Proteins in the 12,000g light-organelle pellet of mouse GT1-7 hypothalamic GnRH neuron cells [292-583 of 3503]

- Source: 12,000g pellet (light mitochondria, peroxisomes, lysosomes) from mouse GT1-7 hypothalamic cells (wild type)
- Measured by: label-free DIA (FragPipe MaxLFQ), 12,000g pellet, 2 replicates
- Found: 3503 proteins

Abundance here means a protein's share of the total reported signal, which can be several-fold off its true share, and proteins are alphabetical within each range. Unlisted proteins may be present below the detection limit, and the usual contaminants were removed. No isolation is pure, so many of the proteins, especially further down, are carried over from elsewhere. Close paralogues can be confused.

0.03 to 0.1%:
- Abcd3
- Abcf2
- Acaa1a
- Acsl3
- Actg1
- Adam9
- Ak2
- Anxa1
- Ap2a2
- Ap2b1
- Apmap
- Arf4
- Arhgdib
- Arhgef2
- Arln
- Atl2
- Atl3
- Atp1b3
- Atp5f1d
- Atp5mk
- Atp6ap1
- Atp6ap2
- Atp6v0d1
- Atp6v1e1
- Atp6v1g1
- Bax
- Bst2
- C1qbp
- Ca14
- Cadm1
- Caprin1
- Capza1
- Capzb
- Cct2
- Cct3
- Cct6a
- Cct8
- Cd63
- Cdh11
- Cdh2
- Cdk11b
- Cfl1
- Cltb
- Cnbp
- Col4a1
- Coro1c
- Cox7a2
- Cox7b
- Cpd
- Csnk2a1
- Ctnnb1
- Ctsa
- Cxadr
- Cycs
- Cyp51a1
- Dars1
- Dcakd
- Ddah2
- Ddx3x
- Ddx5
- Dld
- Dlg1
- Dync1h1
- Ece1
- Eef1b
- Eif2s1
- Eif2s2
- Eif2s3x
- Eif3a
- Eif3c
- Eif4g1
- Emc1
- Emc7
- Eno1
- Erlin2
- Erp29
- Esyt1
- Etfdh
- F3
- Fermt2
- Fh
- Fkbp8
- Flnb
- Flot1
- Flot2
- Folr1
- Fyn
- G3bp1
- Galc
- Galnt2
- Ganab
- Gba1
- Glipr2
- Gnas
- Gng5
- Grpel1
- H1-5
- H2-K1
- H2az1
- Hadh
- Hdlbp
- Hk1
- Hmgb1
- Hmox1
- Hmox2
- Hnrnpd
- Hnrnpf
- Hnrnph1
- Hnrnpk
- Hnrnpu
- Hsd17b10
- Hyou1
- Idh3a
- Idh3g
- Igf2r
- Ikbip
- Iqgap1
- Kiaa1671
- Kpnb1
- Kras
- Lamtor2
- Lamtor3
- Lamtor4
- Lamtor5
- Ldlr
- Lgmn
- Lima1
- Lin7c
- Lman2
- Lnpep
- Lonp1
- Lrp1
- Lrpap1
- Manf
- Map1lc3b
- Marcks
- Mcm2
- Mcm3
- Mcm4
- Mcm5
- Mcm7
- Mfsd1
- Micos13
- Mtdh
- Mthfd1l
- Myadm
- Myl12b
- Myof
- Napa
- Ncam1
- Nceh1
- Ncl
- Ncln
- Ndufa10
- Ndufa4
- Ndufab1
- Ndufb1
- Ndufb11
- Ndufb4
- Ndufb5
- Ndufb6
- Ndufc2
- Ndufs2
- Ndufs6
- Ndufv1
- Nme2
- Nnt
- Nomo1
- Npc1
- Npm1
- Nptn
- Nrp1
- Nsf
- Opa1
- Oxct1
- P4ha1
- Pa2g4
- Paics
- Palm
- Pcbp1
- Pdha1
- Pdhb
- Pdk3
- Pgam1
- Pgam5
- Pgrmc2
- Plaur
- Plgrkt
- Plod1
- Plp2
- Por
- Ppp1ca
- Ppp2r1a
- Prdx2
- Prdx4
- Prkar1a
- Psma1
- Psma5
- Psma6
- Psmb1
- Psmc3
- Psmc6
- Psmd6
- Psph
- Ptbp1
- Ptgs1
- Ptk7
- Ptprf
- Pycr2
- Rab14
- Rab18
- Rab21
- Rab2a
- Rab5c
- Rab6a
- Ralb
- Rell1
- Rexo2
- Rhoc
- Rhog
- Rnf13
- Romo1
- Rpl36
- Rpl39
- Rps12
- Rps24
- Rps28
- Rtn3
- S100a6
- Sacm1l
- Scarb2
- Scp2
- Sdf2
- Sdhc
- Sec22b
- Sec61g
- Septin11
- Septin7
- Serbp1
- Slc12a2
- Slc25a1
- Slc25a12
- Slc39a7
- Slc4a2
- Slc5a7
- Snd1
- Snx3
- Srprb
- Srsf3
- Ssbp1
- Ssr3
- Stip1
- Stmn1
- Stoml2
- Stt3b
- Stx12
- Stx7
- Suclg1
- Syncrip
- Tap1
- Tap2
- Tex264
- Tfam
- Tfrc
- Timm44
- Timm9
- Tkt
- Tln1
- Tmed9
- Tmx1
- Tmx3
- Tomm20
- Tpm1
- Trap1
- Tspan3
- Tspan7
- Tuba3a
- Tufm
- Uba1
- Ube2v1
- Uqcrb
- Uqcrfs1
- Uqcrq
- Vamp3
- Vars1
- Vcp
- Vma21
- Vps35
- Ywhag
- Ywhah
- Ywhaq
- Zmpste24